Nicotinamide N-methyltransferase (Nnmt) in Mus musculus

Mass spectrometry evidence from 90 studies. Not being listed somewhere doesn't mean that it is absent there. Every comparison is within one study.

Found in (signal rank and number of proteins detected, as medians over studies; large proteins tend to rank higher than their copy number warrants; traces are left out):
• gonadal adipose tissue  no. 870 of 6400 (1 study)
• subcutaneous white adipose tissue  no. 940 of 6100 (3 studies, 580 to 1100)
• subcutaneous adipose tissue  no. 960 of 6200 (2 studies, 790 to 1100)
• gonadal white adipocytes  no. 1400 of 7600 (1 study)
• visceral adipose tissue  no. 1300 of 6300 (2 studies, 1000 to 1600)
• cancer-associated fibroblasts  no. 1200 of 5500 (1 study)
• epididymal white adipose tissue  no. 1300 of 5500 (4 studies, 540 to 3100)
• pericytes  no. 1400 of 5000 (1 study)
• skin fibroblasts  no. 1600 of 5400 (1 study)
• adipose tissue  no. 2200 of 6500 (1 study)
• liver  no. 2100 of 5300 (55 studies, middle half 1600 to 2500)
• lung fibroblasts  no. 2400 of 7100 (1 study)
• 3T3-L1 adipocytes  no. 1400 of 2200 (1 study)
• primary hepatocytes  no. 2400 of 4900 (2 studies, 1900 to 2900)
• brown adipose tissue  no. 2700 of 6000 (4 studies, 2300 to 3300)
• lymph node fibroblastic reticular cells  no. 1900 of 2800 (1 study)
• primary myoblasts  no. 3200 of 6000 (1 study)
• hepatocytes  no. 3800 of 7700 (2 studies, 3700 to 3800)
• B16 cells  no. 3200 of 5600 (1 study)
• fibroblasts  no. 4000 of 7900 (1 study)
• muscle stem cells  no. 3900 of 6900 (1 study)
• skeletal muscle  no. 4200 of 7500 (2 studies, 3500 to 4800)
• LLC cells  no. 3600 of 5500 (1 study)
• hepatoma cells  no. 5100 of 8600 (1 study)
• primary neurons  no. 5500 of 9200 (1 study)
• B16-F10 cells  no. 5100 of 7400 (1 study)

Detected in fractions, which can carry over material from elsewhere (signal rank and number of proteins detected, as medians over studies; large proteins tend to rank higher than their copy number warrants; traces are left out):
• gonadal white adipocytes, culture medium  no. 1700 of 6900 (1 study)
• liver, cytoplasm  no. 1800 of 6600 (1 study)

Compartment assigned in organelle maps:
• cytoplasm  liver

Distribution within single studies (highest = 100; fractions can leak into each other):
• gonadal adipose tissue 100, subcutaneous white adipose tissue 88

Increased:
• adenine-induced chronic kidney disease vs control diet, both vehicle-treated [tibial bone marrow of adult male C57BL/6JCrl mice]: 1.7× (n=5)
• diet-induced obesity (high-fat diet) vs normal chow control [brown adipose tissue of adult male C57BL/6J mice]: 1.5× (n=6)
• Zbed6 knockout vs wild type [C2C12 mouse myoblast cells]: 5.9×
• CYLD-deficient vs wild-type, day 3 of reprogramming [mouse embryonic fibroblasts and early iPSC colonies during reprogramming with Yamanaka factors]: 2.1× (n=3)
• high-fat diet-induced obesity vs chow-fed control [inguinal white adipose tissue of adult male C57BL/6J mice]: 1.8× (n=5)
• Apc/Smad4 intestinal cancer cachexia vs wild-type littermates, females [liver of C57BL/6N-background mice]: 1.4× (n=2)
• SEKI melanoma xenograft cachexia vs tumour-free controls, males [liver of BALB/c nude mice]: 1.7× (n=2)
• HPRT1 DsiRNA lipid nanoparticles vs no lipid nanoparticles, wild type [liver of mice]: 3× (n=3)
• 4 weeks vs 1 week of age [liver of C57BL/6J mice]: quantified only in 4 weeks (n=10)
• hepatocyte Tsc1 knockout with RagA GTP vs wild type [livers of adult female mice after 24 h fasting]: 1.5× (n=4)
• cold (5 °C) vs thermoneutral (30 °C), 3 weeks [liver of male C57BL/6J mice]: 2.4× (n=8)
• arachidonic acid-rich ARASCO oil diet vs standard HFFC diet, in Faah S268D knock-in mice [liver of adult mice fed a high-fat, high-fructose, high-cholesterol (HFFC) diet]: 2.2× (n=7)
• C26 tumour-bearing cachexia vs PBS control, both vehicle-treated [liver of adult male CD2F1 mice]: 11× (n=4)
• long-acting glucagon analogue vs vehicle, chow diet [liver of mice]: 4.5× (n=4)
• long-acting glucagon analogue vs vehicle, wild type on high-fat diet [liver of mice]: 3.4× (n=4)
• partial hepatectomy vs control [liver of mice]: 1.8× (n=7)
• treadmill exercise training vs sedentary, both on a high-fat diet [liver of mice]: 1.8× (n=8)
• 32 °C vs 37 °C, both in 350 mOsm/l medium [quiescent primary lung fibroblasts from mice, grown to confluence in culture]: 1.4× (n=2)

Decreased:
• Acly shRNA knockdown vs control [mouse C3H10T1/2 cells]: 2.3× (n=3)
• 8 weeks high-fat diet vs 8 weeks regular chow [epididymal visceral white adipose tissue of mice]: 6.7× (n=5)
• 4 weeks high-fat diet then 4 weeks chow vs 8 weeks regular chow [epididymal visceral white adipose tissue of mice]: 13× (n=5)
• medium from Atg7 knockout adipocytes vs medium from wild type adipocytes, both on high-fat diet [medium conditioned for 24 h by gonadal white adipose tissue adipocytes from high-fat-diet-fed mice]: 4.3× (n=4)
• CDAHFD vs regular chow [liver of mice]: 2.2× (n=6)
• hepatocyte GR knockout vs GFP control, fed at zeitgeber time 18 [liver of adult Nr3c1 fl/fl mice]: 1.9× (n=6)
• advanced NASH (fibrotic) vs normal [liver of mice]: 2.1× (n=8)
• ACE2 knockout vs wild type [liver of adult mice]: 2.2× (n=4)
• 30 °C vs 22 °C housing, both on fast food-mimicking diet for 24 weeks [liver of adult male mice]: 1.9× (n=5)
• siRNA knockdown vs negative control siRNA [cultured NG2-positive pericytes from mouse skin]: 2.7× (n=3)
• cold (5 °C) vs thermoneutral (30 °C), 3 weeks [subcutaneous white adipose tissue of male C57BL/6J mice]: 1.8× (n=5)
• 5% protein vs 20% protein diet, both high-carbohydrate, wild type [white adipose tissue of mice]: 1.8× (n=4)

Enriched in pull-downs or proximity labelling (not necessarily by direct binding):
• probe 3ha-labelled enrichment vs no-probe control [streptavidin enrichments from pieces of mouse liver incubated with clickable probes]: 4.5× (n=6)

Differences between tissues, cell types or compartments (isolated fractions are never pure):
• kidney vs liver, ZT4 [Mus musculus nuclear extract]: 7.7× lower (n=3)
• kidney vs liver, ZT7 [Mus musculus nuclear extract]: 16× lower (n=3)
• kidney vs liver, ZT10 [Mus musculus nuclear extract]: 47× lower (n=3)
• liver vs brain [Mus musculus]: 6.9× higher (n=2)
• lung vs liver, ZT7 [Mus musculus nuclear extract]: 7.1× lower (n=3)
• lung vs liver, ZT10 [Mus musculus nuclear extract]: 18× lower (n=3)